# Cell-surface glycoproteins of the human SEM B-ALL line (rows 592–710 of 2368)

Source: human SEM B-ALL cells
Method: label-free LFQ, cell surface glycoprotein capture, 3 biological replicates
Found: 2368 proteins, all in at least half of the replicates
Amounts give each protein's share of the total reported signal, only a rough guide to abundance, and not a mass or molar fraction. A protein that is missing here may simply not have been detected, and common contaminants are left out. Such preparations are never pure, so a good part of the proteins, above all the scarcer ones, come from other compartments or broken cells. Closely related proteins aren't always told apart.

| gene | protein name | share (%) | known location |
| --- | --- | --- | --- |
| BTN3A1 | Butyrophilin subfamily 3 member A1 | 0.015 | cell membrane |
| LYN | Tyrosine-protein kinase Lyn | 0.015 | cell membrane and nucleus |
| S1PR4 | Sphingosine 1-phosphate receptor 4 | 0.015 | cell membrane |
| ANXA6 | Annexin A6 | 0.015 | cytoplasm and melanosome |
| NCKAP1L | Nck-associated protein 1-like | 0.015 | cell membrane and cytoplasm |
| IMPDH2 | Inosine-5'-monophosphate dehydrogenase 2 | 0.015 | cytoplasm and nucleus |
| TTYH3 | Protein tweety homolog 3 | 0.015 | cell membrane |
| TPM4 | Tropomyosin alpha-4 chain | 0.015 | cytoplasm and cytoskeleton |
| VLDLR | Very low-density lipoprotein receptor | 0.015 | cell membrane and membrane |
| NCAPD2 | Condensin complex subunit 1 | 0.015 | nucleus and cytoplasm |
| ACO2 | Aconitate hydratase, mitochondrial | 0.015 | mitochondrion |
| RCN1 | Reticulocalbin-1 | 0.015 | endoplasmic reticulum |
| NCSTN | Nicastrin | 0.015 | membrane and cytoplasmic vesicle membrane |
| UBA1 | Ubiquitin-like modifier-activating enzyme 1 | 0.015 | cytoplasm and mitochondrion |
| RUNX1 | Runt-related transcription factor 1 | 0.015 | nucleus |
| INPP5D | Phosphatidylinositol 3,4,5-trisphosphate 5-phosphatase 1 | 0.015 | cytoplasm and cell membrane |
| RUVBL2 | RuvB-like 2 | 0.014 | nucleus and nucleoplasm |
| SFXN1 | Sideroflexin-1 | 0.014 | mitochondrion |
| ACAT1 | Acetyl-CoA acetyltransferase, mitochondrial | 0.014 | mitochondrion |
| RPL36 | Large ribosomal subunit protein eL36 | 0.014 | cytoplasm and cytosol |
| EIF3A | Eukaryotic translation initiation factor 3 subunit A | 0.014 | cytoplasm |
| RPL34 | Large ribosomal subunit protein eL34 | 0.014 | cytoplasm and cytosol |
| DDX3X/DDX3Y | ATP-dependent RNA helicase DDX3X | 0.014 | cell membrane and nucleus |
| UHRF1 | E3 ubiquitin-protein ligase UHRF1 | 0.014 | nucleus |
| PPP2R1A | Serine/threonine-protein phosphatase 2A 65 kDa regulatory subunit A alpha isoform | 0.014 | cytoplasm and nucleus |
| KARS1 | Lysine--tRNA ligase | 0.014 | cytoplasm and cytosol |
| ZNF326 | DBIRD complex subunit ZNF326 | 0.014 | nucleus |
| GALNT1 | Polypeptide N-acetylgalactosaminyltransferase 1 | 0.014 | Golgi and secreted |
| ILF3 | Interleukin enhancer-binding factor 3 | 0.014 | nucleus and nucleolus |
| DNAJA1 | DnaJ homolog subfamily A member 1 | 0.014 | membrane and cytoplasm |
| GNL3 | Guanine nucleotide-binding protein-like 3 | 0.014 | nucleus and nucleolus |
| YWHAG | 14-3-3 protein gamma | 0.014 | cytoplasm and cytosol |
| EMC1 | ER membrane protein complex subunit 1 | 0.014 | endoplasmic reticulum |
| UNC5B | Netrin receptor UNC5B | 0.014 | cell membrane and membrane raft |
| NUCB1 | Nucleobindin-1 | 0.014 | Golgi and cytoplasm |
| PLXDC2 | Plexin domain-containing protein 2 | 0.014 | membrane |
| MSH2 | DNA mismatch repair protein Msh2 | 0.014 | nucleus and chromosome |
| LCP1 | Plastin-2 | 0.014 | cytoplasm and cytoskeleton |
| ADAR | Double-stranded RNA-specific adenosine deaminase | 0.014 | cytoplasm and nucleus |
| RPL14 | Large ribosomal subunit protein eL14 | 0.014 | cytoplasm |
| ATP5MG | ATP synthase F(0) complex subunit g, mitochondrial | 0.014 | mitochondrion |
| SLC5A3 | Sodium/myo-inositol cotransporter | 0.014 | apical cell membrane and basolateral cell membrane |
| SUN2 | SUN domain-containing protein 2 | 0.014 | nucleus and endosome membrane |
| ADGRA3 | Adhesion G protein-coupled receptor A3 | 0.013 | membrane |
| SSR1 | Translocon-associated protein subunit alpha | 0.013 | endoplasmic reticulum |
| FAM3C | Protein FAM3C | 0.013 | secreted and cytoplasmic vesicle |
| CLSTN1 | Calsyntenin-1 | 0.013 | postsynaptic cell membrane and endoplasmic reticulum |
| SON | Protein SON | 0.013 | nucleus |
| PPIA | Peptidyl-prolyl cis-trans isomerase A | 0.013 | cytoplasm and secreted |
| PRKCSH | Glucosidase 2 subunit beta | 0.013 | endoplasmic reticulum |
| RARS1 | Arginine--tRNA ligase, cytoplasmic | 0.013 | cytoplasm and cytosol |
| IKZF1 | DNA-binding protein Ikaros | 0.013 | nucleus and cytoplasm |
| CALM1 | Calmodulin | 0.013 |  |
| MSH6 | DNA mismatch repair protein Msh6 | 0.013 | nucleus and chromosome |
| SEMA4B | Semaphorin-4B | 0.013 | membrane |
| P2RX7 | P2X purinoceptor 7 | 0.013 | cell membrane |
| PCMT1 | Protein-L-isoaspartate(D-aspartate) O-methyltransferase | 0.013 | cytoplasm and cytosol |
| CLEC14A | C-type lectin domain family 14 member A | 0.013 | membrane |
| RAP1A | Ras-related protein Rap-1A | 0.013 | cell membrane and cytoplasm |
| RAD21 | Double-strand-break repair protein rad21 homolog | 0.013 | nucleus and chromosome |
| PDCD11 | Protein RRP5 homolog | 0.013 | nucleus and nucleolus |
| RAB10 | Ras-related protein Rab-10 | 0.013 | cytoplasmic vesicle membrane and Golgi |
| DOCK8 | Dedicator of cytokinesis protein 8 | 0.013 | cytoplasm and cell membrane |
| FLOT1 | Flotillin-1 | 0.013 | cell membrane and endosome |
| RPS27L | Ribosomal protein eS27-like | 0.013 |  |
| PLXND1 | Plexin-D1 | 0.013 | cell membrane and cell projection |
| SFXN3 | Sideroflexin-3 | 0.013 | mitochondrion |
| PPP1CA | Serine/threonine-protein phosphatase PP1-alpha catalytic subunit | 0.013 | cytoplasm and nucleus |
| LY9 | T-lymphocyte surface antigen Ly-9 | 0.013 | membrane and cell membrane |
| HNRNPA0 | Heterogeneous nuclear ribonucleoprotein A0 | 0.012 | nucleus |
| KHSRP | Far upstream element-binding protein 2 | 0.012 | nucleus and cytoplasm |
| LDLR | Low-density lipoprotein receptor | 0.012 | cell membrane and membrane |
| SLC39A8 | Metal cation symporter ZIP8 | 0.012 | cell membrane and lysosome |
| SRRM1 | Serine/arginine repetitive matrix protein 1 | 0.012 | nucleus |
| CTBP1 | C-terminal-binding protein 1 | 0.012 | cytoplasm and nucleus |
| RUVBL1 | RuvB-like 1 | 0.012 | nucleus and nucleoplasm |
| MGRN1 | E3 ubiquitin-protein ligase MGRN1 | 0.012 | early endosome and cytoplasm |
| TCOF1 | Treacle protein | 0.012 | nucleus and nucleolus |
| RPL32 | Large ribosomal subunit protein eL32 | 0.012 | cytoplasm |
| SLC25A12 | Electrogenic aspartate/glutamate antiporter SLC25A12, mitochondrial | 0.012 | mitochondrion |
| MTHFD1 | C-1-tetrahydrofolate synthase, cytoplasmic | 0.012 | cytoplasm |
| SMARCD2 | SWI/SNF-related matrix-associated actin-dependent regulator of chromatin subfamily D member 2 | 0.012 | nucleus |
| LGALS9 | Galectin-9 | 0.012 | cytoplasm and nucleus |
| RAB14 | Ras-related protein Rab-14 | 0.012 | recycling endosome and early endosome membrane |
| RCN2 | Reticulocalbin-2 | 0.012 | endoplasmic reticulum |
| SNRPD3 | Small nuclear ribonucleoprotein Sm D3 | 0.012 | cytoplasm and cytosol |
| RFC1 | Replication factor C subunit 1 | 0.012 | nucleus |
| TXN | Thioredoxin | 0.012 | nucleus and cytoplasm |
| GNAI3 | Guanine nucleotide-binding protein G(i) subunit alpha-3 | 0.012 | cytoplasm and cell membrane |
| KHDRBS1 | KH domain-containing, RNA-binding, signal transduction-associated protein 1 | 0.012 | nucleus and cytoplasm |
| ADAM9 | Disintegrin and metalloproteinase domain-containing protein 9 | 0.012 | cell membrane and secreted |
| TUBB8 | Tubulin beta-8 chain | 0.012 | cytoplasm and cytoskeleton |
| SNAP23 | Synaptosomal-associated protein 23 | 0.012 | cell membrane and synapse |
| COX6C | Cytochrome c oxidase subunit 6C | 0.012 | mitochondrion |
| ERAP2 | Endoplasmic reticulum aminopeptidase 2 | 0.012 | endoplasmic reticulum |
| NOP2 | 28S rRNA (cytosine(4447)-C(5))-methyltransferase | 0.012 | nucleus and nucleolus |
| CENPV | Centromere protein V | 0.012 | chromosome and centromere |
| RCC2 | Protein RCC2 | 0.012 | nucleus and nucleolus |
| FH | Fumarate hydratase, mitochondrial | 0.012 | mitochondrion and cytoplasm |
| SDHA | Succinate dehydrogenase [ubiquinone] flavoprotein subunit, mitochondrial | 0.012 | mitochondrion |
| ENPP1 | Ectonucleotide pyrophosphatase/phosphodiesterase family member 1 | 0.012 | cell membrane and basolateral cell membrane |
| DIMT1 | Dimethyladenosine transferase | 0.012 | nucleus and nucleoplasm |
| FERMT3 | Fermitin family homolog 3 | 0.012 | cell projection and podosome |
| ACAD10 | Acyl-CoA dehydrogenase family member 10 | 0.012 |  |
| SSRP1 | FACT complex subunit SSRP1 | 0.012 | nucleus and nucleolus |
| SLC25A13 | Electrogenic aspartate/glutamate antiporter SLC25A13, mitochondrial | 0.012 | mitochondrion |
| MILR1 | Allergin-1 | 0.012 | cell membrane |
| DECR1 | 2,4-dienoyl-CoA reductase [(3E)-enoyl-CoA-producing], mitochondrial | 0.012 | mitochondrion |
| LGALS3BP | Galectin-3-binding protein | 0.011 | secreted and extracellular space |
| MCM2 | DNA replication licensing factor MCM2 | 0.011 | nucleus and chromosome |
| ADGRE2 | Adhesion G protein-coupled receptor E2 | 0.011 | cell membrane and cell projection |
| PBRM1 | Protein polybromo-1 | 0.011 | nucleus |
| RFTN1 | Raftlin | 0.011 | cell membrane and cytoplasm |
| RNF213 | E3 ubiquitin-protein ligase RNF213 | 0.011 | cytoplasm and cytosol |
| ATP11B | Phospholipid-transporting ATPase IF | 0.011 | recycling endosome membrane and early endosome |
| DERL1 | Derlin-1 | 0.011 | endoplasmic reticulum |
| TMEM63B | Mechanosensitive cation channel TMEM63B | 0.011 | cell membrane and endoplasmic reticulum |
| CCT7 | T-complex protein 1 subunit eta | 0.011 | cytoplasm |
| YWHAE | 14-3-3 protein epsilon | 0.011 | nucleus and cytoplasm |